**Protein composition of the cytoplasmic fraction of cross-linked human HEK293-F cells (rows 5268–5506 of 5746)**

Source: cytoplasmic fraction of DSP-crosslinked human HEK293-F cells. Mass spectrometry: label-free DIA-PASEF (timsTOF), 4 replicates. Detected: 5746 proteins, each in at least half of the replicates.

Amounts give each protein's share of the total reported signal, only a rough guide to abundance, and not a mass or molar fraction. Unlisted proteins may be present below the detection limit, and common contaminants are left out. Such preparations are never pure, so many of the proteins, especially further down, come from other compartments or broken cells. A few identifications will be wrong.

| rank | symbol | abundance (ppm) | known location |
| --- | --- | --- | --- |
| 5268 | PPAN | 6.5 | nucleus and nucleolus |
| 5269 | NAA38 | 6.4 | cytoplasm and nucleus |
| 5270 | ASNSD1 | 6.4 |  |
| 5271 | CEMIP2 | 6.4 | cell membrane |
| 5272 | RBM15 | 6.4 | nucleus and nucleoplasm |
| 5273 | HELZ2 | 6.4 | cytoplasm |
| 5274 | NCOR1 | 6.4 |  |
| 5275 | FIRRM | 6.4 | chromosome and centromere |
| 5276 | TNRC6A | 6.4 | cytoplasm and p-body |
| 5277 | KPNA5 | 6.4 |  |
| 5278 | TRMT2B | 6.4 | mitochondrion |
| 5279 | CTSV | 6.4 | lysosome |
| 5280 | MFSD8 | 6.4 | endosome membrane and lysosome |
| 5281 | HSPBAP1 | 6.3 | cytoplasm |
| 5282 | PTPRS | 6.3 | cell membrane and cell projection |
| 5283 | GOLGA5 | 6.3 | Golgi |
| 5284 | AIFM2 | 6.3 | lipid droplet and cell membrane |
| 5285 | TTLL4 | 6.3 | cytoplasm and cell projection |
| 5286 | GALC | 6.3 | lysosome |
| 5287 | TEX30 | 6.3 |  |
| 5288 | CYP2S1 | 6.3 | endoplasmic reticulum and microsome membrane |
| 5289 | DDX11L8 | 6.2 | nucleus and nucleolus |
| 5290 | SCO2 | 6.2 | mitochondrion |
| 5291 | APH1A | 6.2 | endoplasmic reticulum and Golgi |
| 5292 | ARHGEF11 | 6.2 | cytoplasm and membrane |
| 5293 | PBX1 | 6.2 | nucleus |
| 5294 | STXBP5 | 6.2 | cytoplasm and cell membrane |
| 5295 | DMAC2L | 6.2 | mitochondrion |
| 5296 | DGLUCY | 6.1 | mitochondrion |
| 5297 | CPTP | 6.1 | cytoplasm and cytosol |
| 5298 | KDM8 | 6.1 | nucleus and chromosome |
| 5299 | ARHGAP26 | 6.1 | endosome membrane and cytoplasm |
| 5300 | WDR59 | 6.1 | lysosome |
| 5301 | GAREM1 | 6.1 |  |
| 5302 | DONSON | 6.1 | nucleus |
| 5303 | CCDC186 | 6.1 |  |
| 5304 | FAM20B | 6.1 | Golgi |
| 5305 | MAPK8 | 6.1 | cytoplasm and nucleus |
| 5306 | SYNJ1 | 6.1 | cytoplasm and perinuclear region |
| 5307 | ELMO1 | 6 | cytoplasm and cell membrane |
| 5308 | SMCHD1 | 6 | chromosome |
| 5309 | ADNP | 6 | nucleus and chromosome |
| 5310 | UBAP1 | 6 | cytoplasm and cytosol |
| 5311 | FASTKD3 | 6 | mitochondrion |
| 5312 | WWP2 | 6 | nucleus |
| 5313 | TIMP1 | 6 | secreted |
| 5314 | WIPF1 | 6 | cytoplasmic vesicle and cytoplasm |
| 5315 | ANKRD46 | 6 | membrane |
| 5316 | KIDINS220 | 6 | membrane and late endosome |
| 5317 | DSTYK | 5.9 | cytoplasm and cell membrane |
| 5318 | SLC38A2 | 5.9 | cell membrane |
| 5319 | SPHK2 | 5.9 | cytoplasm and nucleus |
| 5320 | ASAP2 | 5.9 | cytoplasm and Golgi |
| 5321 | DGCR8 | 5.9 | nucleus and nucleolus |
| 5322 | MTX2 | 5.9 | mitochondrion |
| 5323 | DYNC2I1 | 5.9 | cell projection and cilium |
| 5324 | RAD54L2 | 5.9 | nucleus |
| 5325 | ZFP91 | 5.9 | nucleus |
| 5326 | SLC30A1 | 5.8 | cell membrane and basolateral cell membrane |
| 5327 | TCEA2 | 5.8 | nucleus |
| 5328 | PRNP | 5.8 | cell membrane and Golgi |
| 5329 | COLEC12 | 5.8 | membrane |
| 5330 | EEF2K | 5.8 |  |
| 5331 | VPS13D | 5.8 |  |
| 5332 | ATF2 | 5.8 | nucleus and cytoplasm |
| 5333 | FANCG | 5.8 | nucleus and cytoplasm |
| 5334 | MPP7 | 5.7 | membrane and lateral cell membrane |
| 5335 | DNAJC6 | 5.7 | cytoplasmic vesicle and clathrin-coated vesicle |
| 5336 | DIS3L | 5.7 | cytoplasm |
| 5337 | NDOR1 | 5.7 | cytoplasm and perinuclear region |
| 5338 | HACE1 | 5.7 | Golgi and cytoplasm |
| 5339 | BLTP2 | 5.7 | cell membrane and endoplasmic reticulum |
| 5340 | KDM1B | 5.7 | nucleus and chromosome |
| 5341 | RUSF1 | 5.7 | membrane |
| 5342 | CCP110 | 5.7 | cytoplasm and cytoskeleton |
| 5343 | MGRN1 | 5.7 | early endosome and cytoplasm |
| 5344 | PLXNA1 | 5.7 | cell membrane |
| 5345 | LRRC8A | 5.7 | cell membrane and lysosome |
| 5346 | NCOA7 | 5.7 | nucleus |
| 5347 | PEX6 | 5.7 | cytoplasm and cytosol |
| 5348 | CIT | 5.6 | cytoplasm |
| 5349 | ZNF511 | 5.6 | nucleus |
| 5350 | NKAP | 5.6 | nucleus |
| 5351 | NGDN | 5.6 | nucleus and nucleolus |
| 5352 | JPH1 | 5.6 | cell membrane and endoplasmic reticulum |
| 5353 | GPRC5C | 5.6 | cell membrane and cytoplasmic vesicle membrane |
| 5354 | TUBGCP5 | 5.6 | cytoplasm and cytoskeleton |
| 5355 | TXNL4B | 5.6 | nucleus |
| 5356 | LRRC8C | 5.6 | cell membrane and endoplasmic reticulum |
| 5357 | SDAD1 | 5.6 | nucleus and nucleolus |
| 5358 | NFKBIE | 5.6 | cytoplasm |
| 5359 | BUB1 | 5.6 | nucleus and chromosome |
| 5360 | ADAM15 | 5.6 | endomembrane system and cell junction |
| 5361 | ELF2 | 5.6 | nucleus |
| 5362 | MRTFB | 5.5 | nucleus |
| 5363 | NPHP3 | 5.5 | cell projection and cilium |
| 5364 | RALGPS2 | 5.5 | cytoplasm and cell membrane |
| 5365 | UTP6 | 5.4 | nucleus and nucleolus |
| 5366 | PTPRK | 5.4 | cell junction and adherens junction |
| 5367 | SMPDL3A | 5.4 | secreted |
| 5368 | TTC13 | 5.4 |  |
| 5369 | DOCK5 | 5.4 | cytoplasm and cell membrane |
| 5370 | MAST3 | 5.4 | cytoplasm |
| 5371 | TULP3 | 5.4 | nucleus and cell membrane |
| 5372 | GMIP | 5.4 |  |
| 5373 | SLC27A3 | 5.4 | mitochondrion |
| 5374 | TRMU | 5.4 | mitochondrion |
| 5375 | NUDT15 | 5.4 |  |
| 5376 | PKP3 | 5.4 | nucleus and cell junction |
| 5377 | SHISA2 | 5.4 | endoplasmic reticulum |
| 5378 | PIGG | 5.4 | endoplasmic reticulum |
| 5379 | NEK3 | 5.4 | cytoplasm and cell projection |
| 5380 | PDE4D | 5.4 | apical cell membrane and cytoplasm |
| 5381 | AURKA | 5.4 | cytoplasm and cytoskeleton |
| 5382 | SUOX | 5.3 | mitochondrion |
| 5383 | MBLAC1 | 5.3 | cytoplasm and cytosol |
| 5384 | COQ10B | 5.3 | mitochondrion |
| 5385 | COQ3 | 5.3 | mitochondrion |
| 5386 | H3-3B | 5.3 |  |
| 5387 | TEX2 | 5.3 | endoplasmic reticulum and nucleus |
| 5388 | CUL9 | 5.3 | cytoplasm |
| 5389 | AP5B1 | 5.3 |  |
| 5390 | SLC67A1 | 5.3 | apical cell membrane |
| 5391 | SAC3D1 | 5.3 | cytoplasm and cytoskeleton |
| 5392 | MARK1 | 5.3 | cell membrane and cytoplasm |
| 5393 | PSEN2 | 5.3 | endoplasmic reticulum and Golgi |
| 5394 | SNX25 | 5.3 |  |
| 5395 | HLA-C | 5.2 | cell membrane and endoplasmic reticulum |
| 5396 | KLHL12 | 5.2 | cytoplasmic vesicle and copii-coated vesicle |
| 5397 | MOB2 | 5.2 | nucleus and cytoplasm |
| 5398 | TPGS1 | 5.2 | cytoplasm and cytoskeleton |
| 5399 | CNRIP1 | 5.2 |  |
| 5400 | FEZ2 | 5.2 |  |
| 5401 | RASAL2 | 5.2 |  |
| 5402 | AGPAT4 | 5.2 | endoplasmic reticulum |
| 5403 | NFYB | 5.2 | nucleus |
| 5404 | LHPP | 5.1 | cytoplasm and nucleus |
| 5405 | HYPK | 5.1 | nucleus and cytoplasm |
| 5406 | SPA17 | 5.1 | membrane |
| 5407 | DPP8 | 5.1 | cytoplasm |
| 5408 | KRT7 | 5.1 | cytoplasm |
| 5409 | FCGRT | 5.1 | cell membrane and endosome membrane |
| 5410 | ARL2BP | 5.1 | cytoplasm and mitochondrion |
| 5411 | PDE5A | 5.1 |  |
| 5412 | SLC41A3 | 5.1 | mitochondrion |
| 5413 | RBPMS | 5.1 | nucleus and cytoplasm |
| 5414 | ZNF579 | 5.1 | nucleus |
| 5415 | NGFR | 5 | cell membrane and cytoplasm |
| 5416 | VPS37A | 5 | late endosome membrane and nucleus |
| 5417 | KLHL7 | 5 | nucleus and cytoplasm |
| 5418 | EPHA4 | 5 | cell membrane and cell projection |
| 5419 | TRIM71 | 5 | cytoplasm and p-body |
| 5420 | GTF3C6 | 5 | nucleus |
| 5421 | RSRC1 | 5 | nucleus and cytoplasm |
| 5422 | GFER | 4.9 | mitochondrion and cytoplasm |
| 5423 | SHCBP1 | 4.9 | midbody and cytoplasm |
| 5424 | MTRF1L | 4.9 | mitochondrion |
| 5425 | PAFAH2 | 4.9 | cytoplasm and membrane |
| 5426 | YEATS4 | 4.9 | nucleus |
| 5427 | BLTP3B | 4.9 | cytoplasm and cytosol |
| 5428 | KLHL36 | 4.9 |  |
| 5429 | KHDC4 | 4.9 | nucleus and cytoplasm |
| 5430 | CFAP410 | 4.9 | mitochondrion and cytoplasm |
| 5431 | PARP16 | 4.9 | endoplasmic reticulum |
| 5432 | COBL | 4.9 | cell membrane and cytoplasm |
| 5433 | DGKZ | 4.8 | nucleus and cytoplasm |
| 5434 | PRPF38A | 4.8 | nucleus |
| 5435 | DMWD | 4.8 | cytoplasm and nucleus |
| 5436 | TUT7 | 4.8 | cytoplasm |
| 5437 | CNTN1 | 4.8 | cell membrane |
| 5438 | SH3PXD2A | 4.8 | cytoplasm and cell projection |
| 5439 | RTTN | 4.8 | cytoplasm and cytoskeleton |
| 5440 | UBE2J2 | 4.8 | endoplasmic reticulum |
| 5441 | PPP2R2D | 4.8 | cytoplasm |
| 5442 | SP3 | 4.8 | nucleus and pml body |
| 5443 | AMACR | 4.7 | peroxisome and mitochondrion |
| 5444 | NHSL2 | 4.7 |  |
| 5445 | GYG2 | 4.7 | cytoplasm and nucleus |
| 5446 | RMDN3 | 4.7 | mitochondrion and cytoplasm |
| 5447 | NDUFB7 | 4.7 | mitochondrion |
| 5448 | RAD51D | 4.7 | nucleus and cytoplasm |
| 5449 | MPHOSPH6 | 4.7 | nucleus and nucleolus |
| 5450 | CARD8 | 4.6 | cytoplasm and nucleus |
| 5451 | OCLN | 4.6 | cell membrane and cell junction |
| 5452 | PRELID3B | 4.6 |  |
| 5453 | ACBD5 | 4.6 |  |
| 5454 | MSRB3 | 4.6 |  |
| 5455 | ULK1 | 4.6 | cytoplasm and cytosol |
| 5456 | TIMM17B | 4.6 | mitochondrion |
| 5457 | COQ6 | 4.6 | mitochondrion and Golgi |
| 5458 | SH2B1 | 4.6 | cytoplasm and membrane |
| 5459 | SCAF1 | 4.5 | nucleus |
| 5460 | SH3RF3 | 4.5 |  |
| 5461 | SCAP | 4.5 | endoplasmic reticulum and Golgi |
| 5462 | NPTX1 | 4.5 | secreted and cytoplasmic vesicle |
| 5463 | CCDC86 | 4.5 | nucleus and chromosome |
| 5464 | DLGAP4 | 4.5 | membrane |
| 5465 | NGRN | 4.5 | nucleus and secreted |
| 5466 | EP400 | 4.5 | nucleus |
| 5467 | COMMD7 | 4.5 | cytoplasmic vesicle |
| 5468 | SLC18B1 | 4.5 | cytoplasmic vesicle and secretory vesicle membrane |
| 5469 | CCNB2 | 4.5 |  |
| 5470 | KLHDC3 | 4.4 | cytoplasm |
| 5471 | RHBDD2 | 4.4 | Golgi |
| 5472 | SLC29A1 | 4.4 | basolateral cell membrane and apical cell membrane |
| 5473 | KIF20A | 4.4 | Golgi and cytoplasm |
| 5474 | NSL1 | 4.4 | nucleus and chromosome |
| 5475 | YJU2 | 4.4 | nucleus |
| 5476 | FER | 4.4 | cytoplasm and cytoskeleton |
| 5477 | TEPSIN | 4.4 |  |
| 5478 | BCAR3 | 4.3 | cytoplasm and cell junction |
| 5479 | TRUB2 | 4.3 | mitochondrion |
| 5480 | GSTA4 | 4.3 | cytoplasm |
| 5481 | SARM1 | 4.3 | cytoplasm and cell projection |
| 5482 | CEP350 | 4.3 | cytoplasm and cytoskeleton |
| 5483 | MSRB1 | 4.3 | cytoplasm and nucleus |
| 5484 | OCIAD2 | 4.2 | endosome and mitochondrion |
| 5485 | NYNRIN | 4.2 | membrane |
| 5486 | SIAE | 4.2 | lysosome and cytoplasm |
| 5487 | PNPLA2 | 4.2 | lipid droplet and cell membrane |
| 5488 | PROSER3 | 4.2 |  |
| 5489 | TYW5 | 4.2 |  |
| 5490 | BANF1 | 4.2 | nucleus and chromosome |
| 5491 | IRS2 | 4.2 | cytoplasm and cytosol |
| 5492 | FAM234A | 4.2 | membrane |
| 5493 | ASTE1 | 4.2 |  |
| 5494 | TNIP1 | 4.2 | cytoplasm and nucleus |
| 5495 | NHLRC3 | 4.2 | secreted |
| 5496 | CLEC16A | 4.2 | endosome membrane and lysosome |
| 5497 | GTF2H3 | 4.2 | nucleus |
| 5498 | LMBR1 | 4.2 | membrane |
| 5499 | MNX1 | 4.2 | nucleus |
| 5500 | ALKBH6 | 4.1 | cytoplasm and nucleus |
| 5501 | DNM3 | 4.1 | cytoplasm and cytoskeleton |
| 5502 | TBCK | 4.1 | cytoplasm and cytoskeleton |
| 5503 | APPBP2 | 4.1 | nucleus and cytoplasm |
| 5504 | PFKFB3 | 4.1 |  |
| 5505 | NPRL3 | 4.1 | lysosome |
| 5506 | NSMCE2 | 4.1 | nucleus and chromosome |